# Escherichia coli fucU L-fucose mutarotase

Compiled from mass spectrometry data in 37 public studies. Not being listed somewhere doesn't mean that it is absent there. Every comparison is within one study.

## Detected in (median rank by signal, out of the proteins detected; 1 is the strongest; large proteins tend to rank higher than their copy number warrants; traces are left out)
- cultured cells (Escherichia coli with Escherichia phage hildybeyeler) — no. 110 of 2400 (1 study)
- cultured cells — no. 890 of 1900 (32 studies, middle half 600 to 1100)
- cultured cells (Escherichia coli with Escherichia virus T7) — no. 1400 of 2700 (1 study)
- biofilm — no. 1200 of 1800 (1 study)

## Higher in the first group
- evolved K4Me1 vs K4e parental strain, in engineered formatotrophic Escherichia coli K4 strains: quantified only in K4Me1 (n=3)
- evolved K4Me2 vs K4e parental strain, in engineered formatotrophic Escherichia coli K4 strains: quantified only in K4Me2 (n=3)
- stationary phase (22 h) vs exponential phase (3 h), in Escherichia coli BLR(DE3) cells grown in Luria Bertani broth: 7.8x (n=5)

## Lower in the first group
- periplasmic hGH production (DsbA signal peptide) vs empty vector, in Escherichia coli W3110 Δrha cells carrying a rhamnose-inducible expression vector, grown in LB: 1.6x (n=3)
- periplasmic hGH production (Hbp signal peptide) vs empty vector, in Escherichia coli W3110 Δrha cells carrying a rhamnose-inducible expression vector, grown in LB: 2.2x (n=3)
- hfq deletion vs wild type, in Escherichia coli K-12 MG1655 cells grown in Gutnick minimal medium and nitrogen-starved for 24 h: 1.4x (n=3)
- nitroxoline-resistant mutant M10 vs wild type, in Escherichia coli ATCC 25922 grown to early stationary phase in Mueller-Hinton broth: 1.6x (n=4)
- corramycin (0.125x MIC) vs DMSO, in Escherichia coli ATCC 25922 cells grown in LB to early stationary phase: 1.9x (n=4)